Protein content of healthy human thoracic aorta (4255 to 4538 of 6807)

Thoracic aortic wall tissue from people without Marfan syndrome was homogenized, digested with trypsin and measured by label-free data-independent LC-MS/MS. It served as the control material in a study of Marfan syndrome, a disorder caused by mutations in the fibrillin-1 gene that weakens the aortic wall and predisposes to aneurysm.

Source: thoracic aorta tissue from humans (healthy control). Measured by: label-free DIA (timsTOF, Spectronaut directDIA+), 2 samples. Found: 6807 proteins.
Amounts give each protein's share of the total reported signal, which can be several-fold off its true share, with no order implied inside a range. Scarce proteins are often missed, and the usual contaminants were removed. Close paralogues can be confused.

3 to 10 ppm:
symbol,accession,name
AAR2,Q9Y312,Protein AAR2 homolog
ACVR1,Q04771,Activin receptor type-1
ADAMTSL3,P82987,ADAMTS-like protein 3
ADPGK,Q9BRR6,ADP-dependent glucokinase
ADPRH,P54922,ADP-ribosylhydrolase ARH1
AFAP1,Q8N556,Actin filament-associated protein 1
AGPAT5,Q9NUQ2,1-acyl-sn-glycerol-3-phosphate acyltransferase epsilon
AHCYL2,Q96HN2,Adenosylhomocysteinase 3
AKT3,Q9Y243,RAC-gamma serine/threonine-protein kinase
ANAPC4,Q9UJX5,Anaphase-promoting complex subunit 4
ANKMY2,Q8IV38,Ankyrin repeat and MYND domain-containing protein 2
ANKS1A,Q92625,Ankyrin repeat and SAM domain-containing protein 1A
AP1S1,P61966,AP-1 complex subunit sigma-1A
APPL2,Q8NEU8,DCC-interacting protein 13-beta
ARAF,P10398,Serine/threonine-protein kinase A-Raf
ARAP1,Q96P48,"Arf-GAP with Rho-GAP domain, ANK repeat and PH domain-containing protein 1"
ARB2A,Q8WUF8,Cotranscriptional regulator ARB2A
ARFGAP3,Q9NP61,ADP-ribosylation factor GTPase-activating protein 3
ARID1A,O14497,AT-rich interactive domain-containing protein 1A
ARRDC1,Q8N5I2,Arrestin domain-containing protein 1
ARSB,P15848,Arylsulfatase B
ATG16L1,Q676U5,Autophagy-related protein 16-1
ATL1,Q8WXF7,Atlastin-1
ATOX1,O00244,Copper transport protein ATOX1
ATP2C1,P98194,Calcium-transporting ATPase type 2C member 1
ATP8B2,P98198,Phospholipid-transporting ATPase ID
ATXN10,Q9UBB4,Ataxin-10
AUP1,Q9Y679,Lipid droplet-regulating VLDL assembly factor AUP1
BCAR1,P56945,Breast cancer anti-estrogen resistance protein 1
BCHE,P06276,Cholinesterase
BMP1,P13497,Bone morphogenetic protein 1
BTN2A1,Q7KYR7,Butyrophilin subfamily 2 member A1
BZW2,Q9Y6E2,eIF5-mimic protein 1
CAMK2A,Q9UQM7,Calcium/calmodulin-dependent protein kinase type II subunit alpha
CCDC25,Q86WR0,Coiled-coil domain-containing protein 25
CCNK,O75909,Cyclin-K
CD2BP2,O95400,CD2 antigen cytoplasmic tail-binding protein 2
CD48,P09326,CD48 antigen
CDC40,O60508,Pre-mRNA-processing factor 17
CDC42EP1,Q00587,Cdc42 effector protein 1
CERT1,Q9Y5P4,Ceramide transfer protein
CHRD,Q9H2X0,Chordin
CLCN3,P51790,H(+)/Cl(-) exchange transporter 3
CLEC2B,Q92478,C-type lectin domain family 2 member B
CLNS1A,P54105,Methylosome subunit pICln
CNOT2,Q9NZN8,CCR4-NOT transcription complex subunit 2
CNTN4,Q8IWV2,Contactin-4
COQ9,O75208,"Ubiquinone biosynthesis protein COQ9, mitochondrial"
CORO6,Q6QEF8,Coronin-6
COX4I2,Q96KJ9,"Cytochrome c oxidase subunit 4 isoform 2, mitochondrial"
CPSF1,Q10570,Cleavage and polyadenylation specificity factor subunit 1
CPSF2,Q9P2I0,Cleavage and polyadenylation specificity factor subunit 2
CPSF3,Q9UKF6,Cleavage and polyadenylation specificity factor subunit 3
CREBBP,Q92793,CREB-binding protein
CROT,Q9UKG9,Peroxisomal carnitine O-octanoyltransferase
CSNK1D,P48730,Casein kinase I isoform delta
CST6,Q15828,Cystatin-M
CUL4A,Q13619,Cullin-4A
CUL7,Q14999,Cullin-7
CYFIP2,Q96F07,Cytoplasmic FMR1-interacting protein 2
CYP2U1,Q7Z449,Cytochrome P450 2U1
CYRIA,Q9H0Q0,CYFIP-related Rac1 interactor A
DAAM2,A0A0J9YYF7,Dishevelled associated activator of morphogenesis 2
DBI,P07108,Acyl-CoA-binding protein
DCAF6,Q58WW2,DDB1- and CUL4-associated factor 6
DDHD2,O94830,Triacylglycerol hydrolase DDHD2
DENND10,Q8TCE6,DENN domain-containing protein 10
DHRSX,Q8N5I4,Polyprenol dehydrogenase
DNAJB2,P25686,DnaJ homolog subfamily B member 2
DNAJC7,Q99615,DnaJ homolog subfamily C member 7
DOCK10,Q96BY6,Dedicator of cytokinesis protein 10
DOCK2,Q92608,Dedicator of cytokinesis protein 2
DOCK7,Q96N67,Dedicator of cytokinesis protein 7
DST,Q03001,Dystonin
DUSP22,Q9NRW4,Dual specificity protein phosphatase 22
ECM2,O94769,Extracellular matrix protein 2
ECSIT,Q9BQ95,"Evolutionarily conserved signaling intermediate in Toll pathway, mitochondrial"
EEPD1,Q7L9B9,Endonuclease/exonuclease/phosphatase family domain-containing protein 1
EIF4E2,O60573,Eukaryotic translation initiation factor 4E type 2
ELAC2,Q9BQ52,Zinc phosphodiesterase ELAC protein 2
ELP2,Q6IA86,Elongator complex protein 2
ELP4,A0A1W2PNY5,Elongator complex protein 4
EPS8L2,Q9H6S3,Epidermal growth factor receptor kinase substrate 8-like protein 2
EXOSC5,Q9NQT4,Exosome complex component RRP46
F3,P13726,Tissue factor
FAM114A2,Q9NRY5,Protein FAM114A2
FAM120C,Q9NX05,Constitutive coactivator of PPAR-gamma-like protein 2
FBXW8,Q8N3Y1,F-box/WD repeat-containing protein 8
FCGR3B,O75015,Low affinity immunoglobulin gamma Fc region receptor III-B
FGD4,Q96M96,"FYVE, RhoGEF and PH domain-containing protein 4"
FRMD8,Q9BZ67,FERM domain-containing protein 8
FUCA2,Q9BTY2,Plasma alpha-L-fucosidase
FYTTD1,Q96QD9,UAP56-interacting factor
GAL3ST4,Q96RP7,Galactose-3-O-sulfotransferase 4
GDPD3,Q7L5L3,Lysophospholipase D GDPD3
GEMIN5,Q8TEQ6,Gem-associated protein 5
GGT7,Q9UJ14,Glutathione hydrolase 7
GLCE,O94923,D-glucuronyl C5-epimerase
GMFB,P60983,Glia maturation factor beta
GPAT3,Q53EU6,Glycerol-3-phosphate acyltransferase 3
GPRC5B,Q9NZH0,G-protein coupled receptor family C group 5 member B
GSDME,O60443,Gasdermin-E
GTPBP1,O00178,GTP-binding protein 1
GXYLT2,A0PJZ3,Glucoside xylosyltransferase 2
HACL1,Q9UJ83,2-hydroxyacyl-CoA lyase 1
HCCS,P53701,Holocytochrome c-type synthase
HK3,P52790,Hexokinase-3
HSD11B1,P28845,11-beta-hydroxysteroid dehydrogenase 1
HTRA3,P83110,Serine protease HTRA3
ICMT,O60725,Protein-S-isoprenylcysteine O-methyltransferase
IGF1R,P08069,Insulin-like growth factor 1 receptor
IGLV3-21,P80748,Immunoglobulin lambda variable 3-21
ILKAP,Q9H0C8,Integrin-linked kinase-associated serine/threonine phosphatase 2C
INPP1,P49441,Inositol polyphosphate 1-phosphatase
INPP5K,Q9BT40,Inositol polyphosphate 5-phosphatase K
ITGA2,P17301,Integrin alpha-2
JAG1,P78504,Protein jagged-1
JCAD,Q9P266,Junctional cadherin 5-associated protein
KCMF1,Q9P0J7,E3 ubiquitin-protein ligase KCMF1
KCNAB2,Q13303,Voltage-gated potassium channel subunit beta-2
KIAA0319L,Q8IZA0,Dyslexia-associated protein KIAA0319-like protein
KMT2A,Q03164,Histone-lysine N-methyltransferase 2A
LAMTOR1,Q6IAA8,Ragulator complex protein LAMTOR1
LGI1,O95970,Leucine-rich glioma-inactivated protein 1
LPCAT1,Q8NF37,Lysophosphatidylcholine acyltransferase 1
LPXN,O60711,Leupaxin
LRRC8A,Q8IWT6,Volume-regulated anion channel subunit LRRC8A
LUZP1,Q86V48,Leucine zipper protein 1
MACROD2,A1Z1Q3,ADP-ribose glycohydrolase MACROD2
MAPK14,Q16539,Mitogen-activated protein kinase 14
MAPT,P10636,Microtubule-associated protein tau
MARK3,P27448,MAP/microtubule affinity-regulating kinase 3
MARVELD1,Q9BSK0,MARVEL domain-containing protein 1
MAZ,P56270,Myc-associated zinc finger protein
MCMBP,Q9BTE3,Mini-chromosome maintenance complex-binding protein
METTL5,B8ZZC8,Methyltransferase-like protein 5
MGAT1,P26572,"Alpha-1,3-mannosyl-glycoprotein 2-beta-N-acetylglucosaminyltransferase"
MIA2,Q96PC5,Melanoma inhibitory activity protein 2
MMS19,Q96T76,MMS19 nucleotide excision repair protein homolog
MOSPD2,Q8NHP6,Motile sperm domain-containing protein 2
MRPL18,Q9H0U6,Large ribosomal subunit protein uL18m
MRPL38,Q96DV4,Large ribosomal subunit protein mL38
MRPL41,Q8IXM3,Large ribosomal subunit protein mL41
MRPL48,Q96GC5,Large ribosomal subunit protein mL48
MRPS18A,Q9NVS2,Large ribosomal subunit protein mL66
MRPS26,Q9BYN8,Small ribosomal subunit protein mS26
MSH2,P43246,DNA mismatch repair protein Msh2
MSL3,Q8N5Y2,MSL complex subunit 3
MTMR2,Q13614,"Phosphatidylinositol-3,5-bisphosphate 3-phosphatase MTMR2"
MTR,Q99707,Methionine synthase
MTRES1,Q9P0P8,Mitochondrial transcription rescue factor 1
MX1,P20591,Interferon-induced GTP-binding protein Mx1
MX2,P20592,Interferon-induced GTP-binding protein Mx2
MXRA7,P84157,Matrix-remodeling-associated protein 7
MYO1F,O00160,Unconventional myosin-If
NABP2,Q9BQ15,SOSS complex subunit B1
NAT14,Q8WUY8,Probable N-acetyltransferase 14
NCALD,P61601,Neurocalcin-delta
NCDN,Q9UBB6,Neurochondrin
NCK1,P16333,SH2/SH3 adapter protein NCK1
NDUFA2,O43678,NADH dehydrogenase [ubiquinone] 1 alpha subcomplex subunit 2
NELFB,Q8WX92,Negative elongation factor B
NEMF,O60524,Ribosome quality control complex subunit NEMF
NEU1,Q99519,Sialidase-1
NF1,P21359,Neurofibromin
NFKBIB,Q15653,NF-kappa-B inhibitor beta
NHS,Q6T4R5,Actin remodeling regulator NHS
NKIRAS2,Q9NYR9,NF-kappa-B inhibitor-interacting Ras-like protein 2
NRBP2,Q9NSY0,Nuclear receptor-binding protein 2
NT5C3B,Q969T7,7-methylguanosine phosphate-specific 5'-nucleotidase
NTMT1,Q9BV86,N-terminal Xaa-Pro-Lys N-methyltransferase 1
NUP153,P49790,Nuclear pore complex protein Nup153
NUP210,Q8TEM1,Nuclear pore membrane glycoprotein 210
NXF1,Q9UBU9,Nuclear RNA export factor 1
NXN,Q6DKJ4,Nucleoredoxin
OAS2,P29728,2'-5'-oligoadenylate synthase 2
OBSL1,O75147,Obscurin-like protein 1
OMA1,Q96E52,"Metalloendopeptidase OMA1, mitochondrial"
OSBPL2,Q9H1P3,Oxysterol-binding protein-related protein 2
OSBPL9,Q96SU4,Oxysterol-binding protein-related protein 9
PARP10,Q53GL7,Protein mono-ADP-ribosyltransferase PARP10
PATL1,Q86TB9,Protein PAT1 homolog 1
PBLD,P30039,Phenazine biosynthesis-like domain-containing protein
PCBD2,Q9H0N5,Pterin-4-alpha-carbinolamine dehydratase 2
PDCL,Q13371,Phosducin-like protein
PDPK1,O15530,3-phosphoinositide-dependent protein kinase 1
PGLYRP1,O75594,Peptidoglycan recognition protein 1
PHLDA3,Q9Y5J5,Pleckstrin homology-like domain family A member 3
PIGB,Q92521,"GPI alpha-1,2-mannosyltransferase 3"
PIGR,P01833,Polymeric immunoglobulin receptor
PIGU,Q9H490,GPI-anchor transamidase component PIGU
PKN2,Q16513,Serine/threonine-protein kinase N2
PLAAT3,P53816,Phospholipase A and acyltransferase 3
PNPT1,Q8TCS8,"Polyribonucleotide nucleotidyltransferase 1, mitochondrial"
POM121C/POM121,A8CG34,Nuclear envelope pore membrane protein POM 121C
PPIE,Q9UNP9,Peptidyl-prolyl cis-trans isomerase E
PPIL2,Q13356,RING-type E3 ubiquitin-protein ligase PPIL2
PPIP5K2,O43314,Inositol hexakisphosphate and diphosphoinositol-pentakisphosphate kinase 2
PPM1K,Q8N3J5,Protein phosphatase Mn(2+)-dependent 1K
PPM1L,Q5SGD2,Protein phosphatase 1L
PPP1R18,Q6NYC8,Phostensin
PPP1R2,P41236,Protein phosphatase inhibitor 2
PPP1R8,Q12972,Nuclear inhibitor of protein phosphatase 1
PPP1R9B,Q96SB3,Neurabin-2
PQBP1,H7C053,Polyglutamine binding protein 1
PRPF38A,Q8NAV1,Pre-mRNA-splicing factor 38A
PRPF38B,Q5VTL8,Pre-mRNA-splicing factor 38B
PSMB10,P40306,Proteasome subunit beta type-10
PTGR3,Q8N4Q0,Prostaglandin reductase 3
PTRH2,Q9Y3E5,"Peptidyl-tRNA hydrolase 2, mitochondrial"
PYCR2,Q96C36,Pyrroline-5-carboxylate reductase 2
RAB20,Q9NX57,Ras-related protein Rab-20
RABAC1,Q9UI14,Prenylated Rab acceptor protein 1
RABL6,Q3YEC7,Rab-like protein 6
RALGAPB,Q86X10,Ral GTPase-activating protein subunit beta
RAP2C,A0A087X2C3,"RAP2C, member of RAS oncogene family"
RBPJ,Q06330,Recombining binding protein suppressor of hairless
RFC3,P40938,Replication factor C subunit 3
RILPL1,Q5EBL4,RILP-like protein 1
RNF150,Q9ULK6,RING finger protein 150
RSF1,Q96T23,Remodeling and spacing factor 1
RSL1D1,O76021,Ribosomal L1 domain-containing protein 1
S100A14,Q9HCY8,Protein S100-A14
SARM1,Q6SZW1,NAD(+) hydrolase SARM1
SARS2,Q9NP81,"Serine--tRNA ligase, mitochondrial"
SCUBE1,Q8IWY4,"Signal peptide, CUB and EGF-like domain-containing protein 1"
SCYL2,Q6P3W7,SCY1-like protein 2
SERINC5,Q86VE9,Serine incorporator 5
SFXN4,Q6P4A7,Sideroflexin-4
SHC1,P29353,SHC-transforming protein 1
SLC12A2,P55011,Solute carrier family 12 member 2
SLC33A1,O00400,Acetyl-coenzyme A transporter 1
SLC40A1,Q9NP59,Ferroportin
SLC66A2,Q8N2U9,Solute carrier family 66 member 2
SMARCD3,Q6STE5,SWI/SNF-related matrix-associated actin-dependent regulator of chromatin subfamily D member 3
SNED1,Q8TER0,"Sushi, nidogen and EGF-like domain-containing protein 1"
SNX33,Q8WV41,Sorting nexin-33
SPG7,Q9UQ90,Mitochondrial inner membrane m-AAA protease component paraplegin
SRP19,P09132,Signal recognition particle 19 kDa protein
STAT2,P52630,Signal transducer and activator of transcription 2
STAU1,O95793,Double-stranded RNA-binding protein Staufen homolog 1
STON1,Q9Y6Q2,Stonin-1
STX5,Q13190,Syntaxin-5
SYMPK,Q92797,Symplekin
SYT11,Q9BT88,Synaptotagmin-11
TARS2,Q9BW92,"Threonine--tRNA ligase, mitochondrial"
TATDN3,Q17R31,Deoxyribonuclease TATDN3
TBC1D13,Q9NVG8,TBC1 domain family member 13
TBC1D5,Q92609,TBC1 domain family member 5
TBCD,A0A804HJY5,Tubulin-specific chaperone D
THSD7A,Q9UPZ6,Thrombospondin type-1 domain-containing protein 7A
TLR2,O60603,Toll-like receptor 2
TMEM231,Q9H6L2,Transmembrane protein 231
TMEM263,Q8WUH6,Transmembrane protein 263
TMEM53,Q6P2H8,Transmembrane protein 53
TMEM68,Q96MH6,DGAT1/2-independent enzyme synthesizing storage lipids
TMEM88,Q6PEY1,Transmembrane protein 88
TP53BP1,Q12888,TP53-binding protein 1
TP53I3,Q53FA7,Quinone oxidoreductase PIG3
TPMT,P51580,Thiopurine S-methyltransferase
TRAPPC10,P48553,Trafficking protein particle complex subunit 10
TRIM32,Q13049,E3 ubiquitin-protein ligase TRIM32
TSR2,Q969E8,Pre-rRNA-processing protein TSR2 homolog
TTC21B,Q7Z4L5,Tetratricopeptide repeat protein 21B
TUBGCP4,Q9UGJ1,Gamma-tubulin complex component 4
TVP23B,Q9NYZ1,Golgi apparatus membrane protein TVP23 homolog B
UAP1,Q16222,UDP-N-acetylhexosamine pyrophosphorylase
UBE2K,P61086,Ubiquitin-conjugating enzyme E2 K
UBR2,Q8IWV8,E3 ubiquitin-protein ligase UBR2
UBXN1,Q04323,UBX domain-containing protein 1
UCHL5,Q9Y5K5,Ubiquitin carboxyl-terminal hydrolase isozyme L5
UFM1,P61960,Ubiquitin-fold modifier 1
USP10,Q14694,Ubiquitin carboxyl-terminal hydrolase 10
USP16,Q9Y5T5,Ubiquitin carboxyl-terminal hydrolase 16
USP39,Q53GS9,Ubiquitin carboxyl-terminal hydrolase 39
VCAM1,P19320,Vascular cell adhesion protein 1
VCPIP1,Q96JH7,Deubiquitinating protein VCPIP1
VLDLR,P98155,Very low-density lipoprotein receptor
WASH3P/WASH2P,C4AMC7,Putative WAS protein family homolog 3
WDR7,Q9Y4E6,WD repeat-containing protein 7
YOD1,Q5VVQ6,Ubiquitin thioesterase OTU1
YTHDF2,Q9Y5A9,YTH domain-containing family protein 2
ZFR,Q96KR1,Zinc finger RNA-binding protein
ZRANB2,O95218,Zinc finger Ran-binding domain-containing protein 2